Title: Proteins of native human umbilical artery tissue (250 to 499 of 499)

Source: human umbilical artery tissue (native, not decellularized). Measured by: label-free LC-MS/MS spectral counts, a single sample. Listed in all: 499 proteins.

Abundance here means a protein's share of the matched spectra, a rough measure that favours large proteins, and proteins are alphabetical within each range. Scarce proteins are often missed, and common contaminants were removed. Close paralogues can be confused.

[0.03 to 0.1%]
gene	name
ABI3BP	Target of Nesh-SH3
ACO1	Cytoplasmic aconitate hydratase
ACO2	Aconitate hydratase, mitochondrial
ACTA1	Actin, alpha skeletal muscle
ACTR1A	Alpha-centractin
ACTR2	Actin-related protein 2
ADH5	Alcohol dehydrogenase class-3
AKR1A1	Aldo-keto reductase family 1 member A1
ANXA11	Annexin A11
AP1B1	AP-1 complex subunit beta-1
AP2A2	AP-2 complex subunit alpha-2
APOH	Beta-2-glycoprotein 1
ARF4	ADP-ribosylation factor 4
ARPC4	Actin-related protein 2/3 complex subunit 4
ASPN	Asporin
ATP2A2	Sarcoplasmic/endoplasmic reticulum calcium ATPase 2
ATP2B4	Plasma membrane calcium-transporting ATPase 4
ATP5F1C	ATP synthase F(1) complex subunit gamma, mitochondrial
BAG2	BAG family molecular chaperone regulator 2
C1QB	Complement C1q subcomponent subunit B
C4A	Complement C4-A
CALU	Calumenin
CAP2	Adenylyl cyclase-associated protein 2
CAPN1	Calpain-1 catalytic subunit
CAPNS1	Calpain small subunit 1
CAPZA2	F-actin-capping protein subunit alpha-2
CAPZB	F-actin-capping protein subunit beta
CAT	Catalase
CAVIN3	Caveolae-associated protein 3
CCT3	T-complex protein 1 subunit gamma
CCT4	T-complex protein 1 subunit delta
CCT8	T-complex protein 1 subunit theta
CDC42	Cell division control protein 42 homolog
CFH	Complement factor H
CFL2	Cofilin-2
CLIC1	Chloride intracellular channel protein 1
CNN2	Calponin-2
COL15A1	Collagen alpha-1(XV) chain
COL3A1	Collagen alpha-1(III) chain
COMT	Catechol O-methyltransferase
CORO1B	Coronin-1B
CPNE3	Copine-3
CPXM2	Inactive carboxypeptidase-like protein X2
CRISPLD2	Cysteine-rich secretory protein LCCL domain-containing 2
CRYM	Ketimine reductase mu-crystallin
CTPS1	CTP synthase 1
DAG1	Dystroglycan 1
DBN1	Drebrin
DDOST	Dolichyl-diphosphooligosaccharide--protein glycosyltransferase 48 kDa subunit
DDX1	ATP-dependent RNA helicase DDX1
DDX3X	ATP-dependent RNA helicase DDX3X
DPT	Dermatopontin
EFEMP1	EGF-containing fibulin-like extracellular matrix protein 1
EIF5A	Eukaryotic translation initiation factor 5A-1
ENTPD1	Ectonucleoside triphosphate diphosphohydrolase 1
EZR	Ezrin
FBLN2	Fibulin-2
GLO1	Lactoylglutathione lyase
GLUD1	Glutamate dehydrogenase 1, mitochondrial
GNA11	Guanine nucleotide-binding protein subunit alpha-11
GNB1	Guanine nucleotide-binding protein G(I)/G(S)/G(T) subunit beta-1
GNB2	Guanine nucleotide-binding protein G(I)/G(S)/G(T) subunit beta-2
GRHPR	Glyoxylate reductase/hydroxypyruvate reductase
H3C1	Histone H3.1
HADH	Hydroxyacyl-coenzyme A dehydrogenase, mitochondrial
HK1	Hexokinase-1
HNRNPK	Heterogeneous nuclear ribonucleoprotein K
HNRNPU	Heterogeneous nuclear ribonucleoprotein U
HSPB6	Heat shock protein beta-6
IGFBP7	Insulin-like growth factor-binding protein 7
IGHG3	Immunoglobulin heavy constant gamma 3
IGLC2	Immunoglobulin lambda constant 2
ISYNA1	Inositol-3-phosphate synthase 1
ITGA7	Integrin alpha-7
ITGAV	Integrin alpha-V
ITIH1	Inter-alpha-trypsin inhibitor heavy chain H1
KANK2	KN motif and ankyrin repeat domain-containing protein 2
KPNB1	Importin subunit beta-1
LIMS2	LIM and senescent cell antigen-like-containing domain protein 2
LMCD1	LIM and cysteine-rich domains protein 1
LMNB1	Lamin-B1
LTBP4	Latent-transforming growth factor beta-binding protein 4
MACF1	Microtubule-actin cross-linking factor 1, isoforms 1/2/3/4/5
MAPRE1	Microtubule-associated protein RP/EB family member 1
MDH1	Malate dehydrogenase, cytoplasmic
MDH2	Malate dehydrogenase, mitochondrial
MXRA7	Matrix-remodeling-associated protein 7
NAP1L4	Nucleosome assembly protein 1-like 4
NNMT	Nicotinamide N-methyltransferase
NPEPPS	Puromycin-sensitive aminopeptidase
NT5E	5'-nucleotidase
OGDH	2-oxoglutarate dehydrogenase complex component E1
PARK7	Parkinson disease protein 7
PCBP1	Poly(rC)-binding protein 1
PDIA6	Protein disulfide-isomerase A6
PDLIM3	PDZ and LIM domain protein 3
PDLIM5	PDZ and LIM domain protein 5
PEA15	Astrocytic phosphoprotein PEA-15
PGD	6-phosphogluconate dehydrogenase, decarboxylating
PGM1	Phosphoglucomutase-1
PHB2	Prohibitin-2
PHGDH	D-3-phosphoglycerate dehydrogenase
PLIN3	Perilipin-3
POTEF	POTE ankyrin domain family member F
PPIB	Peptidyl-prolyl cis-trans isomerase B
PPP1R12A	Protein phosphatase 1 regulatory subunit 12A
PRDX1	Peroxiredoxin-1
PRKAR2A	cAMP-dependent protein kinase type II-alpha regulatory subunit
PSMB2	Proteasome subunit beta type-2
PTBP1	Polypyrimidine tract-binding protein 1
RAB1A	Ras-related protein Rab-1A
RAB2A	Ras-related protein Rab-2A
RAB5B	Ras-related protein Rab-5B
RACK1	Small ribosomal subunit protein RACK1
RHOC	Rho-related GTP-binding protein RhoC
RPL4	Large ribosomal subunit protein uL4
RPLP0	Large ribosomal subunit protein uL10
RPLP2	Large ribosomal subunit protein P2
RPS3	Small ribosomal subunit protein uS3
RPSA	Small ribosomal subunit protein uS2
RRAS	Ras-related protein R-Ras
RTN4	Reticulon-4
RTRAF	RNA transcription, translation and transport factor protein
S100A6	Protein S100-A6
SELENBP1	Methanethiol oxidase
SEPTIN2	Septin-2
SEPTIN6	Septin-6
SERPINB6	Serpin B6
SERPINF1	Pigment epithelium-derived factor
SGCE	Epsilon-sarcoglycan
SLMAP	Sarcolemmal membrane-associated protein
SOD1	Superoxide dismutase [Cu-Zn]
SPON1	Spondin-1
STAT3	Signal transducer and activator of transcription 3
STOM	Stomatin
TF	Serotransferrin
TMEM43	Transmembrane protein 43
TUBB2A	Tubulin beta-2A chain
TUBB4A	Tubulin beta-4A chain
TUBB6	Tubulin beta-6 chain
TXNDC5	Thioredoxin domain-containing protein 5
UGGT1	UDP-glucose:glycoprotein glucosyltransferase 1
UGP2	UTP--glucose-1-phosphate uridylyltransferase
UTRN	Utrophin
VASP	Vasodilator-stimulated phosphoprotein
VDAC3	Non-selective voltage-gated ion channel VDAC3
VPS35	Vacuolar protein sorting-associated protein 35
YWHAE	14-3-3 protein epsilon
YWHAH	14-3-3 protein eta

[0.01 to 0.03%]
symbol	protein
ACOT2	Acyl-coenzyme A thioesterase 2, mitochondrial
AEBP1	Adipocyte enhancer-binding protein 1
ANXA7	Annexin A7
APOA1	Apolipoprotein A-I
ARCN1	Coatomer subunit delta
ARF1	ADP-ribosylation factor 1
ARL6IP5	PRA1 family protein 3
ASPH	Aspartyl/asparaginyl beta-hydroxylase
ATP1A1	Sodium/potassium-transporting ATPase subunit alpha-1
ATP5PO	ATP synthase peripheral stalk subunit OSCP, mitochondrial
CAV2	Caveolin-2
CAVIN2	Caveolae-associated protein 2
CBR1	Carbonyl reductase [NADPH] 1
CD81	CD81 antigen
CD9	CD9 antigen
CLU	Clusterin
CMPK1	UMP-CMP kinase
COPB1	Coatomer subunit beta
CS	Citrate synthase, mitochondrial
CSE1L	Exportin-2
CSPG4	Chondroitin sulfate proteoglycan 4
CTNNA1	Catenin alpha-1
DBNL	Drebrin-like protein
DHX9	ATP-dependent RNA helicase A
DNAJB4	DnaJ homolog subfamily B member 4
DNM1L	Dynamin-1-like protein
DNPEP	Aspartyl aminopeptidase
DYNC1I2	Cytoplasmic dynein 1 intermediate chain 2
EEF1B2	Elongation factor 1-beta
EIF4H	Eukaryotic translation initiation factor 4H
EMILIN2	EMILIN-2
ENDOD1	Endonuclease domain-containing 1 protein
EPB41L2	Band 4.1-like protein 2
ERLIN2	Erlin-2
FBN2	Fibrillin-2
GNAI3	Guanine nucleotide-binding protein G(i) subunit alpha-3
GYG1	Glycogenin-1
HADHB	Trifunctional enzyme subunit beta, mitochondrial
HNRNPA2B1	Heterogeneous nuclear ribonucleoproteins A2/B1
HNRNPL	Heterogeneous nuclear ribonucleoprotein L
HNRNPM	Heterogeneous nuclear ribonucleoprotein M
HNRNPR	Heterogeneous nuclear ribonucleoprotein R
HSPA4	Heat shock 70 kDa protein 4
HTRA1	Serine protease HTRA1
IPO7	Importin-7
KCTD12	BTB/POZ domain-containing protein KCTD12
KIF5B	Kinesin-1 heavy chain
LMNB2	Lamin-B2
LYZ	Lysozyme C
MACROH2A1	Core histone macro-H2A.1
MAP1S	Microtubule-associated protein 1S
MAPK1	Mitogen-activated protein kinase 1
ME1	NADP-dependent malic enzyme
MIF	Macrophage migration inhibitory factor
MT-CO2	Cytochrome c oxidase subunit 2
NCALD	Neurocalcin-delta
NCL	Nucleolin
NME2	Nucleoside diphosphate kinase B
NNT	NAD(P) transhydrogenase, mitochondrial
NUTF2	Nuclear transport factor 2
OLA1	Obg-like ATPase 1
PABPC1	Polyadenylate-binding protein 1
PCBP2	Poly(rC)-binding protein 2
PDCD6	Programmed cell death protein 6
PDLIM4	PDZ and LIM domain protein 4
PRKDC	DNA-dependent protein kinase catalytic subunit
PRKG1	cGMP-dependent protein kinase 1
PSMA2	Proteasome subunit alpha type-2
PSMA4	Proteasome subunit alpha type-4
PSME1	Proteasome activator complex subunit 1
PTX3	Pentraxin-related protein PTX3
RAB23	Ras-related protein Rab-23
RAD23A	UV excision repair protein RAD23 homolog A
RAD23B	UV excision repair protein RAD23 homolog B
RO60	RNA-binding protein RO60
RPL12	Large ribosomal subunit protein uL11
RPL27	Large ribosomal subunit protein eL27
RPL7	Large ribosomal subunit protein uL30
RPL9	Large ribosomal subunit protein uL6
RPS12	Small ribosomal subunit protein eS12
RPS2	Small ribosomal subunit protein uS5
RPS27A	Ubiquitin-ribosomal protein eS31 fusion protein
RPS3A	Small ribosomal subunit protein eS1
RPS4X	Small ribosomal subunit protein eS4, X isoform
RPS7	Small ribosomal subunit protein eS7
SAR1A	Small COPII coat GTPase SAR1A
SBSPON	Somatomedin-B and thrombospondin type-1 domain-containing protein
SEPTIN11	Septin-11
SGCB	Beta-sarcoglycan
SND1	Staphylococcal nuclease domain-containing protein 1
SNTB2	Beta-2-syntrophin
SSB	Lupus La protein
SURF4	Surfeit locus protein 4
SVIL	Supervillin
SYNPO	Synaptopodin
TPD52L2	Tumor protein D54
TPT1	Translationally-controlled tumor protein
UBE2N	Ubiquitin-conjugating enzyme E2 N
UCHL1	Ubiquitin carboxyl-terminal hydrolase isozyme L1
USP5	Ubiquitin carboxyl-terminal hydrolase 5
VWF	von Willebrand factor